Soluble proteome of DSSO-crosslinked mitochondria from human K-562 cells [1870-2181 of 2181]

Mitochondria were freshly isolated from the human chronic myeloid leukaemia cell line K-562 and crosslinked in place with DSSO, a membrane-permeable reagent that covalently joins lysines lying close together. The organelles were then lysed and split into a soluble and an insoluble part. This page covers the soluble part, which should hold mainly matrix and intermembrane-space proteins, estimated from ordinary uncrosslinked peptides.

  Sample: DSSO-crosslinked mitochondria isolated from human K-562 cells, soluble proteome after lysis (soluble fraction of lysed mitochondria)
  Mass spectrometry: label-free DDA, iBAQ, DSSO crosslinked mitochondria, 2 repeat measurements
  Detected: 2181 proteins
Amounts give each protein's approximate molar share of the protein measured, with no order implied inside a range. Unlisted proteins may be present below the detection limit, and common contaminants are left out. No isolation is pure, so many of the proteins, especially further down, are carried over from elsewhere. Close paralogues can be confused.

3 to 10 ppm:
  Phosphatidylserine lipase ABHD16A (ABHD16A) [O95870]
  ATP-citrate synthase (ACLY) [P53396]
  Beta-adducin (ADD2) [P35612]
  Afadin (AFDN) [P55196]
  Adenomatous polyposis coli protein 2 (APC2) [O95996]
  Coatomer subunit delta (ARCN1) [P48444]
  Aspartyl/asparaginyl beta-hydroxylase (ASPH) [Q12797]
  Sarcoplasmic/endoplasmic reticulum calcium ATPase 3 (ATP2A3) [Q93084]
  Bleomycin hydrolase (BLMH) [Q13867]
  eIF5-mimic protein 2 (BZW1) [Q7L1Q6]
  Citron Rho-interacting kinase (CIT) [O14578]
  ATP-dependent RNA helicase DDX1 (DDX1) [Q92499]
  Desmocollin-2 (DSC2) [Q02487]
  Eukaryotic translation initiation factor 3 subunit E (EIF3E) [P60228]
  Eukaryotic translation initiation factor 3 subunit H (EIF3H) [O15372]
  Eukaryotic translation initiation factor 4B (EIF4B) [P23588]
  Filamin-C (FLNC) [Q14315]
  Vitamin K-dependent gamma-carboxylase (GGCX) [P38435]
  Protein GOLM2 (GOLM2) [Q6P4E1]
  LIM and senescent cell antigen-like-containing domain protein 1 (LIMS1) [P48059]
  Lamin-B1 (LMNB1) [P20700]
  Leucine-rich repeat-containing protein 57 (LRRC57) [Q8N9N7]
  Matrin-3 (MATR3) [P43243]
  Melanoma inhibitory activity protein 2 (MIA2) [Q96PC5]
  MOB-like protein phocein (MOB4) [Q9Y3A3]
  Neutral cholesterol ester hydrolase 1 (NCEH1) [Q6PIU2]
  NADH dehydrogenase (ubiquinone) complex I, assembly factor 6 (NDUFAF6) [Q330K2]
  High affinity nerve growth factor receptor (NTRK1) [P04629]
  Protein numb homolog (NUMB) [P49757]
  Peroxisomal ATPase PEX1 (PEX1) [O43933]
  5'-AMP-activated protein kinase subunit gamma-1 (PRKAG1) [P54619]
  26S proteasome non-ATPase regulatory subunit 11 (PSMD11) [O00231]
  Polypyrimidine tract-binding protein 3 (PTBP3) [O95758]
  Sulfhydryl oxidase 2 (QSOX2) [Q6ZRP7]
  Mitochondrial Rho GTPase 1 (RHOT1) [Q8IXI2]
  Tyrosine-protein kinase transmembrane receptor ROR2 (ROR2) [Q01974]
  Nucleoporin SEH1 (SEH1L) [Q96EE3]
  Splicing factor, proline- and glutamine-rich (SFPQ) [P23246]
  N-sulphoglucosamine sulphohydrolase (SGSH) [P51688]
  Solute carrier family 35 member F2 (SLC35F2) [Q8IXU6]
  Y+L amino acid transporter 2 (SLC7A6) [Q92536]
  Sarcolemmal membrane-associated protein (SLMAP) [Q14BN4]
  Sphingomyelin phosphodiesterase 4 (SMPD4) [Q9NXE4]
  Suppressor of tumorigenicity 7 protein (ST7) [Q9NRC1]
  TAR DNA-binding protein 43 (TARDBP) [Q13148]
  Transmembrane protein 223 (TMEM223) [A0PJW6]
  Thioredoxin-related transmembrane protein 4 (TMX4) [Q9H1E5]
  Tumor necrosis factor receptor superfamily member 10B (TNFRSF10B) [O14763]
  Tripartite motif-containing protein 59 (TRIM59) [Q8IWR1]
  Ubiquitin-conjugating enzyme E2 J1 (UBE2J1) [Q9Y385]
  Vacuolar ATPase assembly protein VMA22 (VMA22) [Q96NT0]
  Vacuolar protein sorting-associated protein 4A (VPS4A) [Q9UN37]
  WD repeat-containing protein 1 (WDR1) [O75083]

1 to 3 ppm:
  Mitochondrial potassium channel ATP-binding subunit (ABCB8) [Q9NUT2]
  ATP-binding cassette sub-family F member 1 (ABCF1) [Q8NE71]
  Monoacylglycerol lipase ABHD6 (ABHD6) [Q9BV23]
  Acetyl-CoA carboxylase 1 (ACACA) [Q13085]
  ADAMTS-like protein 4 (ADAMTSL4) [Q6UY14]
  A-kinase anchor protein 1, mitochondrial (AKAP1) [Q92667]
  Alpha-1,3/1,6-mannosyltransferase ALG2 (ALG2) [Q9H553]
  Anoctamin-10 (ANO10) [Q9NW15]
  Anoctamin-6 (ANO6) [Q4KMQ2]
  Annexin A7 (ANXA7) [P20073]
  AP-2 complex subunit alpha-2 (AP2A2) [O94973]
  ADP-ribosylation factor 5 (ARF5) [P84085]
  Rho GTPase-activating protein 1 (ARHGAP1) [Q07960]
  Rho guanine nucleotide exchange factor 2 (ARHGEF2) [Q92974]
  Actin-related protein 2/3 complex subunit 2 (ARPC2) [O15144]
  Arylsulfatase A (ARSA) [P15289]
  Calcium-transporting ATPase type 2C member 1 (ATP2C1) [P98194]
  V-type proton ATPase 116 kDa subunit a 2 (ATP6V0A2) [Q9Y487]
  Bombesin receptor-activated protein C6orf89 (C6orf89) [Q6UWU4]
  Cullin-associated NEDD8-dissociated protein 1 (CAND1) [Q86VP6]
  Cystathionine beta-synthase (CBS) [P35520]
  Coiled-coil domain-containing protein 127 (CCDC127) [Q96BQ5]
  G2/mitotic-specific cyclin-B1 (CCNB1) [P14635]
  Myeloid cell surface antigen CD33 (CD33) [P20138]
  Hsp90 co-chaperone Cdc37 (CDC37) [Q16543]
  CUB domain-containing protein 1 (CDCP1) [Q9H5V8]
  Cysteine and histidine-rich domain-containing protein 1 (CHORDC1) [Q9UHD1]
  Chondroitin sulfate synthase 2 (CHPF) [Q8IZ52]
  Cytosolic non-specific dipeptidase (CNDP2) [Q96KP4]
  Collagen alpha-1(XV) chain (COL15A1) [P39059]
  Coatomer subunit alpha (COPA) [P53621]
  Coatomer subunit beta (COPB1) [P53618]
  Coatomer subunit beta' (COPB2) [P35606]
  Coatomer subunit gamma-1 (COPG1) [Q9Y678]
  Carboxypeptidase D (CPD) [O75976]
  Casein kinase I isoform gamma-1 (CSNK1G1) [Q9HCP0]
  Catenin delta-1 (CTNND1) [O60716]
  CTP synthase 1 (CTPS1) [P17812]
  Protein CASP (CUX1) [Q13948]
  Cytoplasmic FMR1-interacting protein 1 (CYFIP1) [Q7L576]
  Dystroglycan 1 (DAG1) [Q14118]
  DNA damage-binding protein 1 (DDB1) [Q16531]
  Dehydrodolichyl diphosphate synthase complex subunit DHDDS (DHDDS) [Q86SQ9]
  ATP-dependent RNA helicase DHX15 (DHX15) [O43143]
  Eukaryotic translation initiation factor 3 subunit B (EIF3B) [P55884]
  Ephrin type-B receptor 4 (EPHB4) [P54760]
  Exocyst complex component 2 (EXOC2) [Q96KP1]
  Exocyst complex component 4 (EXOC4) [Q96A65]
  Exocyst complex component 8 (EXOC8) [Q8IYI6]
  Peptidyl-prolyl cis-trans isomerase FKBP4 (FKBP4) [Q02790]
  Filamin-B (FLNB) [O75369]
  Ras GTPase-activating protein-binding protein 2 (G3BP2) [Q9UN86]
  Polypeptide N-acetylgalactosaminyltransferase 10 (GALNT10/GALNTL6) [Q86SR1]
  Polypeptide N-acetylgalactosaminyltransferase 12 (GALNT12) [Q8IXK2]
  Lysophospholipase D GDPD1 (GDPD1) [Q8N9F7]
  Golgin subfamily A member 2 (GOLGA2) [Q08379]
  Golgi phosphoprotein 3 (GOLPH3) [Q9H4A6]
  G protein-regulated inducer of neurite outgrowth 1 (GPRIN1) [Q7Z2K8]
  Hydroxymethylglutaryl-CoA synthase, cytoplasmic (HMGCS1) [Q01581]
  Heat shock protein 105 kDa (HSPH1) [Q92598]
  Hyccin (HYCC1) [Q9BYI3]
  Insulin-degrading enzyme (IDE) [P14735]
  Isochorismatase domain-containing protein 1 (ISOC1) [Q96CN7]
  Integrin alpha-V (ITGAV) [P06756]
  Inositol 1,4,5-trisphosphate-gated calcium channel ITPR3 (ITPR3) [Q14573]
  Protein ITPRID2 (ITPRID2) [P28290]
  Tyrosine-protein kinase JAK1 (JAK1) [P23458]
  Voltage-gated inwardly rectifying potassium channel KCNH2 (KCNH2) [Q12809]
  Kell blood group glycoprotein (KEL) [P23276]
  Leucine--tRNA ligase, cytoplasmic (LARS1) [Q9P2J5]
  Leptin receptor (LEPR) [P48357]
  Galectin-3-binding protein (LGALS3BP) [Q08380]
  Lipase maturation factor 2 (LMF2) [Q9BU23]
  Prelamin-A/C (LMNA) [P02545]
  Leucyl-cystinyl aminopeptidase (LNPEP) [Q9UIQ6]
  Leucine-rich repeat and calponin homology domain-containing protein 4 (LRCH4) [O75427]
  Leucine-rich repeat-containing protein 47 (LRRC47) [Q8N1G4]
  Volume-regulated anion channel subunit LRRC8A (LRRC8A) [Q8IWT6]
  Volume-regulated anion channel subunit LRRC8C (LRRC8C) [Q8TDW0]
  Acyl-protein thioesterase 2 (LYPLA2) [O95372]
  Leucine-zipper-like transcriptional regulator 1 (LZTR1) [Q8N653]
  Macoilin (MACO1) [Q8N5G2]
  Serine/threonine-protein kinase MARK2 (MARK2) [Q7KZI7]
  Methionine--tRNA ligase, cytoplasmic (MARS1) [P56192]
  Midkine (MDK) [P21741]
  Mitochondrial fission factor (MFF) [Q9GZY8]
  [F-actin]-monooxygenase MICAL2 (MICAL2) [O94851]
  Calcium uptake protein 1, mitochondrial (MICU1) [Q9BPX6]
  C-1-tetrahydrofolate synthase, cytoplasmic (MTHFD1) [P11586]
  Mucin-1 (MUC1) [P15941]
  Mitochondrial ubiquitin ligase activator of NFKB 1 (MUL1) [Q969V5]
  E3 ubiquitin-protein ligase MYCBP2 (MYCBP2) [O75592]
  Myosin-14 (MYH14) [Q7Z406]
  Nucleosome assembly protein 1-like 4 (NAP1L4) [Q99733]
  Nck-associated protein 1 (NCKAP1) [Q9Y2A7]
  NHS-like protein 3 (NHSL3) [Q9P206]
  Protein Niban 2 (NIBAN2) [Q96TA1]
  BOS complex subunit NOMO1 (NOMO1) [Q15155]
  Non-POU domain-containing octamer-binding protein (NONO) [Q15233]
  Neuroplastin (NPTN) [Q9Y639]
  Nuclear mitotic apparatus protein 1 (NUMA1) [Q14980]
  Nuclear pore complex protein Nup214 (NUP214) [P35658]
  Nuclear pore glycoprotein p62 (NUP62) [P37198]
  Obg-like ATPase 1 (OLA1) [Q9NTK5]
  Platelet-activating factor acetylhydrolase IB subunit beta (PAFAH1B1) [P43034]
  Pannexin-1 (PANX1) [Q96RD7]
  Presenilin-associated rhomboid-like protein, mitochondrial (PARL) [Q9H300]
  ATP-dependent 6-phosphofructokinase, liver type (PFKL) [P17858]
  CDP-diacylglycerol--glycerol-3-phosphate 3-phosphatidyltransferase, mitochondrial (PGS1) [Q32NB8]
  GPI ethanolamine phosphate transferase 3, catalytic subunit (PIGO) [Q8TEQ8]
  Peptidyl-prolyl cis-trans isomerase NIMA-interacting 4 (PIN4) [Q9Y237]
  Phosphatidylserine decarboxylase proenzyme, mitochondrial (PISD) [Q9UG56]
  Plakophilin-2 (PKP2) [Q99959]
  Phospholipase D1 (PLD1) [Q13393]
  Patatin-like phospholipase domain-containing protein 6 (PNPLA6) [Q8IY17]
  Peptidyl-prolyl cis-trans isomerase D (PPID) [Q08752]
  Protein phosphatase 1F (PPM1F) [P49593]
  cAMP-dependent protein kinase type I-beta regulatory subunit (PRKAR1B) [P31321]
  Protein kinase C theta type (PRKCQ) [Q04759]
  Protein arginine N-methyltransferase 5 (PRMT5) [O14744]
  Presenilin-2 (PSEN2) [P49810]
  Proteasome subunit alpha type-2 (PSMA2) [P25787]
  Proteasome subunit beta type-5 (PSMB5) [P28074]
  26S proteasome non-ATPase regulatory subunit 1 (PSMD1) [Q99460]
  26S proteasome non-ATPase regulatory subunit 13 (PSMD13) [Q9UNM6]
  26S proteasome non-ATPase regulatory subunit 2 (PSMD2) [Q13200]
  26S proteasome non-ATPase regulatory subunit 6 (PSMD6) [Q15008]
  Proteasome activator complex subunit 3 (PSME3) [P61289]
  Prostaglandin F2 receptor negative regulator (PTGFRN) [Q9P2B2]
  Inactive tyrosine-protein kinase 7 (PTK7) [Q13308]
  Tyrosine-protein phosphatase non-receptor type 2 (PTPN2) [P17706]
  Receptor-type tyrosine-protein phosphatase alpha (PTPRA) [P18433]
  Glutamine--tRNA ligase (QARS1) [P47897]
  Ras-related protein Rab-22A (RAB22A) [Q9UL26]
  Ankycorbin (RAI14) [Q9P0K7]
  All-trans-retinol 13,14-reductase (RETSAT) [Q6NUM9]
  Replication protein A 70 kDa DNA-binding subunit (RPA1) [P27694]
  Ras-related protein R-Ras (RRAS) [P10301]
  Ribonucleoside-diphosphate reductase large subunit (RRM1) [P23921]
  RuvB-like 1 (RUVBL1) [Q9Y265]
  SAM domain-containing protein SAMSN-1 (SAMSN1) [Q9NSI8]
  Sec1 family domain-containing protein 2 (SCFD2) [Q8WU76]
  Signal peptidase complex catalytic subunit SEC11C (SEC11C) [Q9BY50]
  Protein transport protein Sec16A (SEC16A) [O15027]
  Leucine-rich repeat protein SHOC-2 (SHOC2) [Q9UQ13]
  MFS-type transporter SLC18B1 (SLC18B1) [Q6NT16]
  Long-chain fatty acid transport protein 4 (SLC27A4) [Q6P1M0]
  Zinc transporter ZIP10 (SLC39A10) [Q9ULF5]
  Zinc transporter ZIP6 (SLC39A6) [Q13433]
  Large neutral amino acids transporter small subunit 3 (SLC43A1) [O75387]
  Anion exchange protein 2 (SLC4A2) [P04920]
  Sphingomyelin phosphodiesterase 2 (SMPD2) [O60906]
  U5 small nuclear ribonucleoprotein 200 kDa helicase (SNRNP200) [O75643]
  Beta-2-syntrophin (SNTB2) [Q13425]
  Protein SON (SON) [P18583]
  Mitochondrial inner membrane m-AAA protease component paraplegin (SPG7) [Q9UQ90]
  Protein sprouty homolog 4 (SPRY4) [Q9C004]
  Sequestosome-1 (SQSTM1) [Q13501]
  CMP-N-acetylneuraminate-beta-galactosamide-alpha-2,3-sialyltransferase 4 (ST3GAL4) [Q11206]
  Alpha-N-acetylgalactosaminide alpha-2,6-sialyltransferase 1 (ST6GALNAC1) [Q9NSC7]
  StAR-related lipid transfer protein 3 (STARD3) [Q14849]
  Syntaxin-10 (STX10) [O60499]
  Syntaxin-2 (STX2) [P32856]
  Syntaxin-5 (STX5) [Q13190]
  Syntaxin-8 (STX8) [Q9UNK0]
  Protein SGT1 homolog (SUGT1) [Q9Y2Z0]
  SUN domain-containing protein 2 (SUN2) [Q9UH99]
  Tudor and KH domain-containing protein (TDRKH) [Q9Y2W6]
  Trans-Golgi network integral membrane protein 2 (TGOLN2) [O43493]
  Transmembrane protein 201 (TMEM201) [Q5SNT2]
  Transmembrane protein with metallophosphoesterase domain (TMPPE) [Q6ZT21]
  Tumor necrosis factor ligand superfamily member 9 (TNFSF9) [P41273]
  TRAF2 and NCK-interacting protein kinase (TNIK) [Q9UKE5]
  Splicing factor U2AF 65 kDa subunit (U2AF2) [P26368]
  Ubiquitin-like modifier-activating enzyme 1 (UBA1) [P22314]
  Ubiquitin-associated domain-containing protein 1 (UBAC1) [Q9BSL1]
  NEDD8-conjugating enzyme Ubc12 (UBE2M) [P61081]
  Ubiquitin recognition factor in ER-associated degradation protein 1 (UFD1) [Q92890]
  Regulator of nonsense transcripts 1 (UPF1) [Q92900]
  Uroporphyrinogen decarboxylase (UROD) [P06132]
  Valine--tRNA ligase (VARS1) [P26640]
  Intermembrane lipid transfer protein VPS13A (VPS13A) [Q96RL7]
  Serine/threonine-protein kinase VRK2 (VRK2) [Q86Y07]
  Actin-binding protein WASF2 (WASF2) [Q9Y6W5]
  Threonylcarbamoyl-AMP synthase (YRDC) [Q86U90]
  YTH domain-containing family protein 2 (YTHDF2) [Q9Y5A9]

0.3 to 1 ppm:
  ATP-binding cassette sub-family F member 2 (ABCF2) [Q9UG63]
  Tyrosine-protein kinase ABL1 (ABL1/ABL2) [P00519]
  Acetyl-CoA acetyltransferase, cytosolic (ACAT2) [Q9BWD1]
  Alpha-actinin-1 (ACTN1) [P12814]
  Neuroblast differentiation-associated protein AHNAK (AHNAK) [Q09666]
  Ankyrin repeat and LEM domain-containing protein 2 (ANKLE2) [Q86XL3]
  Anthrax toxin receptor 2 (ANTXR2) [P58335]
  Autophagy-related protein 9A (ATG9A) [Q7Z3C6]
  Phospholipid-transporting ATPase IF (ATP11B) [Q9Y2G3]
  Plasma membrane calcium-transporting ATPase 3 (ATP2B3) [Q16720]
  Breakpoint cluster region protein (BCR) [P11274]
  CD276 antigen (CD276) [Q5ZPR3]
  Cell surface hyaluronidase CEMIP2 (CEMIP2) [Q9UHN6]
  Chondroitin sulfate glucuronyltransferase (CHPF2) [Q9P2E5]
  Copine-8 (CPNE8) [Q86YQ8]
  Cold shock domain-containing protein E1 (CSDE1) [O75534]
  Disabled homolog 2 (DAB2) [P98082]
  Probable ATP-dependent RNA helicase DDX6 (DDX6) [P26196]
  Dematin (DMTN) [Q08495]
  DnaJ homolog subfamily C member 16 (DNAJC16) [Q9Y2G8]
  Protein C-mannosyl-transferase DPY19L1 (DPY19L1) [Q2PZI1]
  Cytoplasmic dynein 1 heavy chain 1 (DYNC1H1) [Q14204]
  Endothelin-converting enzyme 1 (ECE1) [P42892]
  Exonuclease 3'-5' domain-containing protein 2 (EXD2) [Q9NVH0]
  Protein furry homolog (FRY/FRYL) [Q5TBA9]
  Glutathione hydrolase 1 proenzyme (GGT1/GGT3P) [P19440]
  G protein-coupled receptor kinase 6 (GRK6/GRK5) [P43250]
  Histidine--tRNA ligase, cytoplasmic (HARS1) [P12081]
  E3 ubiquitin-protein ligase HERC2 (HERC2) [O95714]
  Intercellular adhesion molecule 5 (ICAM5) [Q9UMF0]
  Importin-7 (IPO7) [O95373]
  Integrin beta-5 (ITGB5) [P18084]
  Kinase D-interacting substrate of 220 kDa (KIDINS220) [Q9ULH0]
  Kinesin-like protein KIF14 (KIF14) [Q15058]
  Kinesin-1 heavy chain (KIF5B) [P33176]
  Low-density lipoprotein receptor (LDLR) [P01130]
  Volume-regulated anion channel subunit LRRC8D (LRRC8D) [Q7L1W4]
  Microtubule-actin cross-linking factor 1, isoforms 1/2/3/4/5 (MACF1) [Q9UPN3]
  Alpha-mannosidase 2x (MAN2A2) [P49641]
  Misshapen-like kinase 1 (MINK1) [Q8N4C8]
  Vacuolar fusion protein MON1 homolog B (MON1B) [Q7L1V2]
  Unconventional myosin-VI (MYO6) [Q9UM54]
  N-alpha-acetyltransferase 15, NatA auxiliary subunit (NAA15/NAA16) [Q9BXJ9]
  Nucleolar protein 56 (NOP56) [O00567]
  Serine/threonine-protein kinase OSR1 (OXSR1) [O95747]
  Poly [ADP-ribose] polymerase 1 (PARP1) [P09874]
  Post-GPI attachment to proteins factor 6 (PGAP6) [Q9HCN3]
  Piezo-type mechanosensitive ion channel component 1 (PIEZO1) [Q92508]
  Plexin-B2 (PLXNB2) [O15031]
  Protein phosphatase 1 regulatory subunit 16A (PPP1R16A) [Q96I34]
  Protein PRRC2C (PRRC2C) [Q9Y520]
  Protogenin (PRTG) [Q2VWP7]
  26S proteasome non-ATPase regulatory subunit 3 (PSMD3) [O43242]
  Receptor-type tyrosine-protein phosphatase F (PTPRF) [P10586]
  Rab11 family-interacting protein 1 (RAB11FIP1) [Q6WKZ4]
  Protein RCC2 (RCC2) [Q9P258]
  Solute carrier family 12 member 9 (SLC12A9) [Q9BXP2]
  Choline transporter-like protein 1 (SLC44A1) [Q8WWI5]
  Sodium bicarbonate cotransporter 3 (SLC4A7) [Q9Y6M7]
  Sterol regulatory element-binding protein 2 (SREBF2/SREBF1) [Q12772]
  Serine/arginine repetitive matrix protein 2 (SRRM2) [Q9UQ35]
  Stromal interaction molecule 2 (STIM2) [Q9P246]
  Syntaxin-binding protein 5 (STXBP5) [Q5T5C0]
  Tetratricopeptide repeat protein 17 (TTC17) [Q96AE7]
  Ubiquitin carboxyl-terminal hydrolase 20 (USP20) [Q9Y2K6]
  WD repeat-containing protein 48 (WDR48) [Q8TAF3]
  Exportin-5 (XPO5) [Q9HAV4]

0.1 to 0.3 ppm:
  DnaJ homolog subfamily C member 13 (DNAJC13) [O75165]
  Dedicator of cytokinesis protein 11 (DOCK11) [Q5JSL3]
  Inositol 1,4,5-trisphosphate-gated calcium channel ITPR2 (ITPR2) [Q14571]
  Unconventional myosin-XVIIIa (MYO18A) [Q92614]
  Phospholipase A-2-activating protein (PLAA) [Q9Y263]
  Titin (TTN) [Q8WZ42]